== calub – Calumenin-B, Danio rerio ==

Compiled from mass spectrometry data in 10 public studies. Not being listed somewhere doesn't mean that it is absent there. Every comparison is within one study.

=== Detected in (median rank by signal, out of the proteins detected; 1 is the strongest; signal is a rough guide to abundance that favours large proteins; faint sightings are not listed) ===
- brain — #170 of 800 (1 study)
- liver — #720 of 5200 (1 study)
- larval trunk — #790 of 5700 (1 study)
- endothelial cells — #660 of 2000 (1 study)
- PAC2 cells — #1400 of 6400 (1 study)
- retina — #700 of 1300 (1 study)
- embryo — #1900 of 5700 (2 studies, 240 to 3500)
- sperm — #2200 of 4700 (1 study)
- atrium — #3300 of 5300 (1 study)

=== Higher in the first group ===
- day 28 (late stationary phase) vs day 4 (early exponential phase) [zebrafish PAC2 embryonic cell line cultured cells]: 2.3× (n=3)
- day 18 (early stationary phase) vs day 7 (mid-exponential phase) [zebrafish PAC2 embryonic cell line cultured cells]: 1.6× (n=3)